**Proteome of undifferentiated human imBMEP-A erythroid progenitor cells (rows 1–350 of 3509)**

imBMEP-A is an immortalized human erythroid cell line derived from CD71-positive bone marrow erythroid precursors (reticulocyte progenitors). It is being developed to produce red blood cells in culture, but, like other erythroid lines, it enucleates poorly. These cells were collected at day 0, before erythroid differentiation was induced. The study was designed around knockdown of the microRNA miR-30a-5p in this line.

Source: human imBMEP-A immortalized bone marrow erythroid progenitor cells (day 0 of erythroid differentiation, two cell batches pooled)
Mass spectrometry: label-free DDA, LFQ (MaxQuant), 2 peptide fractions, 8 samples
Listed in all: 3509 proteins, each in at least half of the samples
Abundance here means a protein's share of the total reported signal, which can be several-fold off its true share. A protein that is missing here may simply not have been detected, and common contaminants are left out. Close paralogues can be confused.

gene	accession	description	share (%)	found in
EEF1A1/EEF1A1P5	P68104	Elongation factor 1-alpha 1	1.3	8/8
H2AX	P16104	Histone H2AX	1.3	8/8
NCL	H7BY16	Nucleolin	1	8/8
TUBA1C	Q9BQE3	Tubulin alpha-1C chain	1	8/8
HSP90AB1	P08238	Heat shock protein HSP 90-beta	1	8/8
GAPDH	P04406	Glyceraldehyde-3-phosphate dehydrogenase	0.95	8/8
ACTB	P60709	Actin, cytoplasmic 1	0.93	8/8
HSPD1	P10809	60 kDa heat shock protein, mitochondrial	0.88	8/8
EIF5A/EIF5AL1	P63241	Eukaryotic translation initiation factor 5A-1	0.88	8/8
ALDOA	P04075	Fructose-bisphosphate aldolase A	0.87	8/8
HNRNPA2B1	P22626	Heterogeneous nuclear ribonucleoproteins A2/B1	0.83	8/8
HNRNPA0	Q13151	Heterogeneous nuclear ribonucleoprotein A0	0.79	8/8
HSP90AA1	P07900	Heat shock protein HSP 90-alpha	0.78	8/8
NPM1	P06748	Nucleophosmin	0.77	8/8
ENO1	P06733	Alpha-enolase	0.76	8/8
TPI1	P60174	Triosephosphate isomerase	0.74	8/8
TUBB	P07437	Tubulin beta chain	0.67	8/8
LDHA	P00338	L-lactate dehydrogenase A chain	0.65	8/8
HSPA8	P11142	Heat shock cognate 71 kDa protein	0.62	8/8
H3-3A	P84243	Histone H3.3	0.59	8/8
H4C1	P62805	Histone H4	0.57	8/8
LDHB	P07195	L-lactate dehydrogenase B chain	0.51	8/8
RAN	P62826	GTP-binding nuclear protein Ran	0.51	8/8
RPS27A/UBC	P62979	Ubiquitin-ribosomal protein eS31 fusion protein	0.5	8/8
RPL4	P36578	Large ribosomal subunit protein uL4	0.5	8/8
H1-5	P16401	Histone H1.5	0.48	8/8
HSPA9	P38646	Stress-70 protein, mitochondrial	0.48	8/8
BLVRB	P30043	Flavin reductase (NADPH)	0.46	8/8
PEBP1	P30086	Phosphatidylethanolamine-binding protein 1	0.46	8/8
RPSA/RPSA2	P08865	Small ribosomal subunit protein uS2	0.45	8/8
YWHAE	P62258	14-3-3 protein epsilon	0.4	8/8
PRDX6	P30041	Peroxiredoxin-6	0.4	8/8
RPL19	P84098	Large ribosomal subunit protein eL19	0.39	8/8
H1-4	P10412	Histone H1.4	0.37	8/8
MAN2C1	Q9NTJ4	Alpha-mannosidase 2C1	0.36	8/8
RPS4X	P62701	Small ribosomal subunit protein eS4, X isoform	0.35	8/8
RPL7A	P62424	Large ribosomal subunit protein eL8	0.34	8/8
PGK1	P00558	Phosphoglycerate kinase 1	0.33	8/8
CFL1	P23528	Cofilin-1	0.33	8/8
PRDX2	P32119	Peroxiredoxin-2	0.32	8/8
RPS2	P15880	Small ribosomal subunit protein uS5	0.32	8/8
EEF2	P13639	Elongation factor 2	0.31	8/8
HNRNPD	Q14103	Heterogeneous nuclear ribonucleoprotein D0	0.31	8/8
RPL8	P62917	Large ribosomal subunit protein uL2	0.31	8/8
ATP5F1B	P06576	ATP synthase F(1) complex subunit beta, mitochondrial	0.31	8/8
CYCS	P99999	Cytochrome c	0.3	8/8
RPL3	P39023	Large ribosomal subunit protein uL3	0.3	8/8
SRP72	O76094	Signal recognition particle subunit SRP72	0.3	8/8
RPL13A	P40429	Large ribosomal subunit protein uL13	0.3	8/8
HNRNPU	Q00839	Heterogeneous nuclear ribonucleoprotein U	0.29	8/8
HNRNPA1/HNRNPA1L2/HNRNPA1L3	P09651	Heterogeneous nuclear ribonucleoprotein A1	0.29	8/8
RPL29	P47914	Large ribosomal subunit protein eL29	0.28	8/8
PCBP1	Q15365	Poly(rC)-binding protein 1	0.28	8/8
RPS18	P62269	Small ribosomal subunit protein uS13	0.27	8/8
RPS25	P62851	Small ribosomal subunit protein eS25	0.27	8/8
RPS11	P62280	Small ribosomal subunit protein uS17	0.27	8/8
RPL32	P62910	Large ribosomal subunit protein eL32	0.27	8/8
TAGLN2	P37802	Transgelin-2	0.25	8/8
FAU	P62861	Ubiquitin-like FUBI-ribosomal protein eS30 fusion protein	0.25	8/8
ATP5F1A	P25705	ATP synthase F(1) complex subunit alpha, mitochondrial	0.25	8/8
MDH2	P40926	Malate dehydrogenase, mitochondrial	0.25	8/8
RPL7	P18124	Large ribosomal subunit protein uL30	0.25	8/8
RPL13	P26373	Large ribosomal subunit protein eL13	0.25	8/8
RPS19	P39019	Small ribosomal subunit protein eS19	0.25	8/8
PPIA	P62937	Peptidyl-prolyl cis-trans isomerase A	0.24	8/8
RPL6	Q02878	Large ribosomal subunit protein eL6	0.24	8/8
RPL28	P46779	Large ribosomal subunit protein eL28	0.24	8/8
RPL35	P42766	Large ribosomal subunit protein uL29	0.24	8/8
CAT	P04040	Catalase	0.24	8/8
EEF1G	P26641	Elongation factor 1-gamma	0.24	8/8
HMGA1	P17096	High mobility group protein HMG-I/HMG-Y	0.24	8/8
SLC25A6	P12236	ADP/ATP translocase 3	0.23	8/8
RPL11	P62913	Large ribosomal subunit protein uL5	0.23	8/8
RPL26	P61254	Large ribosomal subunit protein uL24	0.23	8/8
EIF4A1	P60842	Eukaryotic initiation factor 4A-I	0.23	8/8
RPS3A	P61247	Small ribosomal subunit protein eS1	0.22	8/8
RPS8	P62241	Small ribosomal subunit protein eS8	0.22	8/8
PA2G4	Q9UQ80	Proliferation-associated protein 2G4	0.22	8/8
RPL27A	P46776	Large ribosomal subunit protein uL15	0.22	8/8
TKT	P29401	Transketolase	0.22	8/8
GSTP1	P09211	Glutathione S-transferase P	0.22	8/8
SSBP1	Q04837	Single-stranded DNA-binding protein, mitochondrial	0.21	8/8
ALDOC	P09972	Fructose-bisphosphate aldolase C	0.21	8/8
HNRNPC	B4DY08	Heterogeneous nuclear ribonucleoprotein C	0.21	8/8
HSPE1	P61604	10 kDa heat shock protein, mitochondrial	0.21	8/8
TFRC	P02786	Transferrin receptor protein 1	0.2	8/8
PAICS	P22234	Bifunctional phosphoribosylaminoimidazole carboxylase/phosphoribosylaminoimidazole succinocarboxamide synthetase	0.2	8/8
NOLC1	Q14978	Nucleolar and coiled-body phosphoprotein 1	0.2	8/8
SNRPD2	P62316	Small nuclear ribonucleoprotein Sm D2	0.2	8/8
RPL34	P49207	Large ribosomal subunit protein eL34	0.2	8/8
RPL23A	P62750	Large ribosomal subunit protein uL23	0.2	8/8
RPL10A	P62906	Large ribosomal subunit protein uL1	0.2	8/8
RPS16	P62249	Small ribosomal subunit protein uS9	0.19	8/8
TALDO1	P37837	Transaldolase	0.19	8/8
RPL35A	P18077	Large ribosomal subunit protein eL33	0.19	8/8
YWHAG	P61981	14-3-3 protein gamma	0.19	8/8
RPS9	P46781	Small ribosomal subunit protein uS4	0.18	8/8
RPS14	P62263	Small ribosomal subunit protein uS11	0.18	8/8
CCT2	P78371	T-complex protein 1 subunit beta	0.18	8/8
RPL31	P62899	Large ribosomal subunit protein eL31	0.18	8/8
RPS26/RPS26P11	P62854	Small ribosomal subunit protein eS26	0.18	8/8
HNRNPAB	Q99729	Heterogeneous nuclear ribonucleoprotein A/B	0.18	8/8
RPS3	P23396	Small ribosomal subunit protein uS3	0.18	8/8
SPG7	Q9UQ90	Mitochondrial inner membrane m-AAA protease component paraplegin	0.18	8/8
HNRNPL	P14866	Heterogeneous nuclear ribonucleoprotein L	0.18	8/8
GOT2	P00505	Aspartate aminotransferase, mitochondrial	0.18	8/8
RPL23	P62829	Large ribosomal subunit protein uL14	0.18	8/8
RPS28	P62857	Small ribosomal subunit protein eS28	0.17	8/8
RPL15	P61313	Large ribosomal subunit protein eL15	0.17	8/8
GPI	P06744	Glucose-6-phosphate isomerase	0.17	8/8
HSP90B1	P14625	Endoplasmin	0.17	8/8
RPL36	Q9Y3U8	Large ribosomal subunit protein eL36	0.17	8/8
RACK1	P63244	Small ribosomal subunit protein RACK1	0.17	8/8
HNRNPM	P52272	Heterogeneous nuclear ribonucleoprotein M	0.17	8/8
RPS7	P62081	Small ribosomal subunit protein eS7	0.17	8/8
RPLP0/RPLP0P6	P05388	Large ribosomal subunit protein uL10	0.17	8/8
RPL18	Q07020	Large ribosomal subunit protein eL18	0.16	8/8
NME2	P22392	Nucleoside diphosphate kinase B	0.16	8/8
RPL22	P35268	Large ribosomal subunit protein eL22	0.16	8/8
CTDP1	Q9Y5B0	RNA polymerase II subunit A C-terminal domain phosphatase	0.16	8/8
RANBP1	P43487	Ran-specific GTPase-activating protein	0.16	8/8
TUBB8	Q3ZCM7	Tubulin beta-8 chain	0.16	8/8
SORD	Q00796	Sorbitol dehydrogenase	0.16	8/8
PFN1	P07737	Profilin-1	0.16	8/8
RPL24	P83731	Large ribosomal subunit protein eL24	0.16	8/8
PRDX1	Q06830	Peroxiredoxin-1	0.16	8/8
RPS6	P62753	Small ribosomal subunit protein eS6	0.16	8/8
OAT	P04181	Ornithine aminotransferase, mitochondrial	0.16	8/8
RPL18A	Q02543	Large ribosomal subunit protein eL20	0.15	8/8
YBX1	P67809	Y-box-binding protein 1	0.15	8/8
CCT8	P50990	T-complex protein 1 subunit theta	0.15	8/8
RPL27	P61353	Large ribosomal subunit protein eL27	0.15	8/8
FUS	P35637	RNA-binding protein FUS	0.15	8/8
RPL21	P46778	Large ribosomal subunit protein eL21	0.15	8/8
HNRNPA3	P51991	Heterogeneous nuclear ribonucleoprotein A3	0.15	8/8
TUFM	P49411	Elongation factor Tu, mitochondrial	0.15	8/8
RPL12	P30050	Large ribosomal subunit protein uL11	0.14	8/8
RNH1	P13489	Ribonuclease inhibitor	0.14	8/8
PDIA3	P30101	Protein disulfide-isomerase A3	0.14	8/8
SRSF6	Q13247	Serine/arginine-rich splicing factor 6	0.14	8/8
PTBP1	A0A0U1RRM4	Polypyrimidine tract-binding protein 1	0.14	8/8
IMPDH2	P12268	Inosine-5'-monophosphate dehydrogenase 2	0.14	8/8
RPS13	P62277	Small ribosomal subunit protein uS15	0.14	8/8
STIP1	P31948	Stress-induced-phosphoprotein 1	0.14	8/8
RPS27	P42677	Small ribosomal subunit protein eS27	0.14	8/8
RPS20	P60866	Small ribosomal subunit protein uS10	0.14	8/8
HMBS	P08397	Porphobilinogen deaminase	0.14	8/8
RPL5	P46777	Large ribosomal subunit protein uL18	0.14	8/8
TBCA	O75347	Tubulin-specific chaperone A	0.14	8/8
YWHAZ	P63104	14-3-3 protein zeta/delta	0.14	8/8
RPS23	P62266	Small ribosomal subunit protein uS12	0.14	8/8
RPS15A	P62244	Small ribosomal subunit protein uS8	0.13	8/8
RPL10	P27635	Large ribosomal subunit protein uL16	0.13	8/8
SFPQ	P23246	Splicing factor, proline- and glutamine-rich	0.13	8/8
HNRNPH1	P31943	Heterogeneous nuclear ribonucleoprotein H	0.13	8/8
APRT	P07741	Adenine phosphoribosyltransferase	0.13	8/8
RPL17	P18621	Large ribosomal subunit protein uL22	0.13	8/8
BTF3	P20290	Transcription factor BTF3	0.13	8/8
SSB	P05455	Lupus La protein	0.13	8/8
HSPA5	P11021	Endoplasmic reticulum chaperone BiP	0.13	8/8
PSMC2	P35998	26S proteasome regulatory subunit 7	0.13	8/8
KPNB1	Q14974	Importin subunit beta-1	0.12	8/8
CS	O75390	Citrate synthase, mitochondrial	0.12	8/8
RPL36A	P83881	Large ribosomal subunit protein eL42	0.12	8/8
FABP5	Q01469	Fatty acid-binding protein 5	0.12	8/8
RPL30	P62888	Large ribosomal subunit protein eL30	0.12	8/8
CCT4	P50991	T-complex protein 1 subunit delta	0.12	8/8
PRPS1	P60891	Ribose-phosphate pyrophosphokinase 1	0.12	8/8
TUBA4A	P68366	Tubulin alpha-4A chain	0.12	8/8
LMNA	P02545	Prelamin-A/C	0.12	8/8
CCDC6	Q16204	Coiled-coil domain-containing protein 6	0.12	8/8
RPS5	P46782	Small ribosomal subunit protein uS7	0.12	8/8
PGD	P52209	6-phosphogluconate dehydrogenase, decarboxylating	0.12	8/8
PPA1	Q15181	Inorganic pyrophosphatase	0.12	8/8
CPOX	P36551	Oxygen-dependent coproporphyrinogen-III oxidase, mitochondrial	0.12	8/8
XRCC5	P13010	X-ray repair cross-complementing protein 5	0.12	8/8
CCT7	Q99832	T-complex protein 1 subunit eta	0.12	8/8
SRSF7	Q16629	Serine/arginine-rich splicing factor 7	0.12	8/8
AK2	P54819	Adenylate kinase 2, mitochondrial	0.11	8/8
CCT5	P48643	T-complex protein 1 subunit epsilon	0.11	8/8
SRSF3	P84103	Serine/arginine-rich splicing factor 3	0.11	8/8
TRIM28	Q13263	Transcription intermediary factor 1-beta	0.11	8/8
FKBP1A	P62942	Peptidyl-prolyl cis-trans isomerase FKBP1A	0.11	8/8
AP3B1	O00203	AP-3 complex subunit beta-1	0.11	7/8
ST13/ST13P5/ST13P4	P50502	Hsc70-interacting protein	0.11	8/8
UBE2V1	Q13404	Ubiquitin-conjugating enzyme E2 variant 1	0.11	8/8
RAB10	P61026	Ras-related protein Rab-10	0.11	8/8
WDR12	Q9GZL7	Ribosome biogenesis protein WDR12	0.11	8/8
FKBP4	Q02790	Peptidyl-prolyl cis-trans isomerase FKBP4	0.11	8/8
SRSF2	Q01130	Serine/arginine-rich splicing factor 2	0.11	8/8
VCP	P55072	Transitional endoplasmic reticulum ATPase	0.11	8/8
VDAC1	P21796	Non-selective voltage-gated ion channel VDAC1	0.11	8/8
EIF4H	Q15056	Eukaryotic translation initiation factor 4H	0.11	8/8
PHB2	Q99623	Prohibitin-2	0.11	8/8
PGAM1	P18669	Phosphoglycerate mutase 1	0.11	8/8
AARS1	P49588	Alanine--tRNA ligase, cytoplasmic	0.1	8/8
CBX3	Q13185	Chromobox protein homolog 3	0.1	8/8
ATP5IF1	Q9UII2	ATPase inhibitor, mitochondrial	0.1	7/8
RPL9	P32969	Large ribosomal subunit protein uL6	0.1	8/8
PHB1	P35232	Prohibitin 1	0.1	8/8
RPS12	P25398	Small ribosomal subunit protein eS12	0.1	8/8
VDAC2	P45880	Non-selective voltage-gated ion channel VDAC2	0.1	8/8
RUVBL1	Q9Y265	RuvB-like 1	0.1	8/8
SNRPN/SNRPB	P63162	Small nuclear ribonucleoprotein-associated protein N	0.1	8/8
PCBP2	Q15366	Poly(rC)-binding protein 2	0.099	8/8
PNP	P00491	Purine nucleoside phosphorylase	0.099	8/8
CDC37	Q16543	Hsp90 co-chaperone Cdc37	0.099	8/8
U2AF2	P26368	Splicing factor U2AF 65 kDa subunit	0.097	8/8
SNRPD3	P62318	Small nuclear ribonucleoprotein Sm D3	0.097	8/8
UBE2N/UBE2NL	P61088	Ubiquitin-conjugating enzyme E2 N	0.097	8/8
PKLR	P30613	Pyruvate kinase PKLR	0.096	8/8
RPL37A	P61513	Large ribosomal subunit protein eL43	0.096	8/8
CCT3	P49368	T-complex protein 1 subunit gamma	0.096	8/8
HDGF	P51858	Hepatoma-derived growth factor	0.095	8/8
NARS1	O43776	Asparagine--tRNA ligase, cytoplasmic	0.095	8/8
H2AZ2/H2AZ1	Q71UI9	Histone H2A.V	0.094	8/8
EIF2S1	P05198	Eukaryotic translation initiation factor 2 subunit 1	0.093	8/8
HNRNPF	P52597	Heterogeneous nuclear ribonucleoprotein F	0.093	8/8
ADSL	P30566	Adenylosuccinate lyase	0.093	8/8
RUVBL2	Q9Y230	RuvB-like 2	0.093	8/8
EIF4B	P23588	Eukaryotic translation initiation factor 4B	0.091	8/8
RPL14	P50914	Large ribosomal subunit protein eL14	0.091	8/8
PSMA1	P25786	Proteasome subunit alpha type-1	0.09	8/8
AHCY	P23526	Adenosylhomocysteinase	0.09	8/8
YWHAQ	P27348	14-3-3 protein theta	0.09	8/8
CLTC	Q00610	Clathrin heavy chain 1	0.089	8/8
PDAP1	Q13442	28 kDa heat- and acid-stable phosphoprotein	0.089	8/8
NUDC	Q9Y266	Nuclear migration protein nudC	0.089	8/8
DDX5	P17844	Probable ATP-dependent RNA helicase DDX5	0.088	8/8
ANXA2/ANXA2P2	P07355	Annexin A2	0.087	8/8
CDK6	Q00534	Cyclin-dependent kinase 6	0.087	8/8
BCL2L1	Q07817	Bcl-2-like protein 1	0.087	8/8
DLD	P09622	Dihydrolipoyl dehydrogenase, mitochondrial	0.087	8/8
GSTO1	P78417	Glutathione S-transferase omega-1	0.086	8/8
HMGB1/HMGB1P1	P09429	High mobility group protein B1	0.086	8/8
HNRNPR	O43390	Heterogeneous nuclear ribonucleoprotein R	0.086	8/8
PABPN1	Q86U42	Polyadenylate-binding protein 2	0.086	8/8
GSPT1	P15170	Eukaryotic peptide chain release factor GTP-binding subunit ERF3A	0.085	8/8
FASN	P49327	Fatty acid synthase	0.085	8/8
HSPA4	P34932	Heat shock 70 kDa protein 4	0.085	8/8
FBL	P22087	rRNA 2'-O-methyltransferase fibrillarin	0.085	8/8
GART	P22102	Trifunctional purine biosynthetic protein adenosine-3	0.084	8/8
WDR11	Q9BZH6	WD repeat-containing protein 11	0.084	8/8
TAF15	Q92804	TATA-binding protein-associated factor 2N	0.084	8/8
ALDH18A1	P54886	Delta-1-pyrroline-5-carboxylate synthase	0.084	8/8
KIFC1	Q9BW19	Kinesin-like protein KIFC1	0.083	8/8
TLN2	Q9Y4G6	Talin-2	0.083	8/8
TRA2B	P62995	Transformer-2 protein homolog beta	0.083	8/8
HNRNPUL2	Q1KMD3	Heterogeneous nuclear ribonucleoprotein U-like protein 2	0.083	8/8
GDI2	P50395	Rab GDP dissociation inhibitor beta	0.083	8/8
DARS1	P14868	Aspartate--tRNA ligase, cytoplasmic	0.082	8/8
SERBP1	Q8NC51	SERPINE1 mRNA-binding protein 1	0.081	8/8
MYH9	P35579	Myosin-9	0.081	8/8
COX4I1	P13073	Cytochrome c oxidase subunit 4 isoform 1, mitochondrial	0.08	8/8
FECH	P22830	Ferrochelatase, mitochondrial	0.08	8/8
RSL1D1	O76021	Ribosomal L1 domain-containing protein 1	0.08	8/8
GARS1	P41250	Glycine--tRNA ligase	0.08	8/8
CASP8	Q14790	Caspase-8	0.079	8/8
PRPF19	Q9UMS4	Pre-mRNA-processing factor 19	0.079	8/8
FDPS	P14324	Farnesyl pyrophosphate synthase	0.079	8/8
ACLY	P53396	ATP-citrate synthase	0.079	8/8
YWHAH	Q04917	14-3-3 protein eta	0.078	8/8
RPS15	P62841	Small ribosomal subunit protein uS19	0.078	8/8
H1-2	P16403	Histone H1.2	0.077	8/8
UBA1	P22314	Ubiquitin-like modifier-activating enzyme 1	0.077	8/8
ELAVL1	Q15717	ELAV-like protein 1	0.077	8/8
CCT6A	P40227	T-complex protein 1 subunit zeta	0.076	8/8
HUWE1	Q7Z6Z7	E3 ubiquitin-protein ligase HUWE1	0.076	8/8
SARNP	P82979	SAP domain-containing ribonucleoprotein	0.076	8/8
AHSA1	O95433	Activator of 90 kDa heat shock protein ATPase homolog 1	0.075	8/8
MAP4	P27816	Microtubule-associated protein 4	0.075	8/8
ARF4	P18085	ADP-ribosylation factor 4	0.075	8/8
PDCD6IP	Q8WUM4	Programmed cell death 6-interacting protein	0.074	8/8
DNPH1	O43598	5-hydroxymethyl-dUMP N-hydrolase	0.074	8/8
PSMA4	P25789	Proteasome subunit alpha type-4	0.073	8/8
RPS24	P62847	Small ribosomal subunit protein eS24	0.073	8/8
PSMB2	P49721	Proteasome subunit beta type-2	0.073	8/8
EIF3J	O75822	Eukaryotic translation initiation factor 3 subunit J	0.072	8/8
RBMX	P38159	RNA-binding motif protein, X chromosome	0.072	8/8
TARS1	P26639	Threonine--tRNA ligase 1, cytoplasmic	0.072	8/8
ILF2	Q12905	Interleukin enhancer-binding factor 2	0.072	8/8
EIF3B	P55884	Eukaryotic translation initiation factor 3 subunit B	0.071	8/8
HSPA1B/HSPA1A	P0DMV9	Heat shock 70 kDa protein 1B	0.071	8/8
XPO5	Q9HAV4	Exportin-5	0.071	8/8
LRPPRC	P42704	Leucine-rich PPR motif-containing protein, mitochondrial	0.07	8/8
FAH	P16930	Fumarylacetoacetase	0.07	8/8
EIF4A3	P38919	Eukaryotic initiation factor 4A-III	0.069	8/8
TRAP1	Q12931	Heat shock protein 75 kDa, mitochondrial	0.068	8/8
GLRX3	O76003	Glutaredoxin-3	0.068	8/8
CACYBP	Q9HB71	Calcyclin-binding protein	0.068	8/8
MDH1	P40925	Malate dehydrogenase, cytoplasmic	0.068	8/8
YWHAB	P31946	14-3-3 protein beta/alpha	0.068	8/8
TCP1	P17987	T-complex protein 1 subunit alpha	0.068	8/8
CLIC1	O00299	Chloride intracellular channel protein 1	0.067	8/8
REXO2	Q9Y3B8	Oligoribonuclease, mitochondrial	0.067	8/8
FSCN1	Q16658	Fascin	0.067	8/8
ATIC	P31939	Bifunctional purine biosynthesis protein ATIC	0.067	8/8
SHMT2	P34897	Serine hydroxymethyltransferase, mitochondrial	0.066	8/8
PRDX5	P30044	Peroxiredoxin-5, mitochondrial	0.066	8/8
DDX39B	Q13838	Spliceosome RNA helicase DDX39B	0.066	8/8
HMGB2	P26583	High mobility group protein B2	0.066	8/8
LGALS3	P17931	Galectin-3	0.066	8/8
IMMT	Q16891	MICOS complex subunit MIC60	0.066	8/8
MTHFD1	P11586	C-1-tetrahydrofolate synthase, cytoplasmic	0.065	8/8
HPRT1	P00492	Hypoxanthine-guanine phosphoribosyltransferase	0.065	8/8
RPS17	P08708	Small ribosomal subunit protein eS17	0.065	8/8
SNRPC	P09234	U1 small nuclear ribonucleoprotein C	0.065	8/8
HNRNPDL	O14979	Heterogeneous nuclear ribonucleoprotein D-like	0.065	8/8
ETFB	P38117	Electron transfer flavoprotein subunit beta	0.065	8/8
SCIN	Q9Y6U3	Scinderin	0.064	8/8
SYNE1	Q8NF91	Nesprin-1	0.064	8/8
PSMA3	P25788	Proteasome subunit alpha type-3	0.064	8/8
TLN1	Q9Y490	Talin-1	0.063	8/8
UQCRC1	P31930	Cytochrome b-c1 complex subunit 1, mitochondrial	0.063	8/8
SLC25A5	P05141	ADP/ATP translocase 2	0.063	8/8
PSMC4	P43686	26S proteasome regulatory subunit 6B	0.063	8/8
DLAT	P10515	Dihydrolipoyllysine-residue acetyltransferase component of pyruvate dehydrogenase complex, mitochondrial	0.063	8/8
EWSR1	Q01844	RNA-binding protein EWS	0.062	8/8
ABCB6	Q9NP58	ATP-binding cassette sub-family B member 6	0.061	8/8
IARS1	P41252	Isoleucine--tRNA ligase, cytoplasmic	0.061	8/8
RAB1A	P62820	Ras-related protein Rab-1A	0.061	8/8
RPL38	P63173	Large ribosomal subunit protein eL38	0.061	8/8
EIF3A	Q14152	Eukaryotic translation initiation factor 3 subunit A	0.061	8/8
KHSRP	Q92945	Far upstream element-binding protein 2	0.06	8/8
BUB3	O43684	Mitotic checkpoint protein BUB3	0.06	8/8
CPSF7	Q8N684	Cleavage and polyadenylation specificity factor subunit 7	0.06	8/8
SPTA1	P02549	Spectrin alpha chain, erythrocytic 1	0.06	8/8
NONO	Q15233	Non-POU domain-containing octamer-binding protein	0.06	8/8
BLMH	Q13867	Bleomycin hydrolase	0.06	8/8
RAB11B/RAB11A	Q15907	Ras-related protein Rab-11B	0.06	8/8
UBE2L3/UBE2L5	P68036	Ubiquitin-conjugating enzyme E2 L3	0.059	8/8
SNTB1	Q13884	Beta-1-syntrophin	0.059	8/8
AIMP1	Q12904	Aminoacyl tRNA synthase complex-interacting multifunctional protein 1	0.059	8/8
EIF3G	O75821	Eukaryotic translation initiation factor 3 subunit G	0.059	8/8
DHX9	Q08211	ATP-dependent RNA helicase A	0.059	8/8
ATRIP	Q8WXE1	ATR-interacting protein	0.058	7/8
UROD	P06132	Uroporphyrinogen decarboxylase	0.058	8/8
HSPB1	P04792	Heat shock protein beta-1	0.058	8/8
FH	P07954	Fumarate hydratase, mitochondrial	0.058	8/8
SUPT16H	Q9Y5B9	FACT complex subunit SPT16	0.058	8/8
ATP5F1EP2/ATP5F1E	Q5VTU8	ATP synthase subunit epsilon-like protein, mitochondrial	0.058	8/8
RAP1B/RAP1BL	P61224	Ras-related protein Rap-1b	0.058	8/8
PSMA6	P60900	Proteasome subunit alpha type-6	0.058	8/8
PSMB5	P28074	Proteasome subunit beta type-5	0.058	8/8
EIF2S3/EIF2S3B	P41091	Eukaryotic translation initiation factor 2 subunit 3	0.058	8/8
DUT	P33316	Deoxyuridine 5'-triphosphate nucleotidohydrolase, mitochondrial	0.058	8/8
DDX1	Q92499	ATP-dependent RNA helicase DDX1	0.058	8/8
HSD17B10	Q99714	3-hydroxyacyl-CoA dehydrogenase type-2	0.057	8/8
BAG2	O95816	BAG family molecular chaperone regulator 2	0.057	8/8
CNBP	P62633	CCHC-type zinc finger nucleic acid binding protein	0.057	8/8

Translation factors, chaperones, glycolytic enzymes, histones and ribosomal proteins dominate the top of the list, as expected for rapidly dividing cells. BLVRB and peroxiredoxin-2, both abundant in the erythroid lineage, also rank high. The samples combine two separate cultures of the line.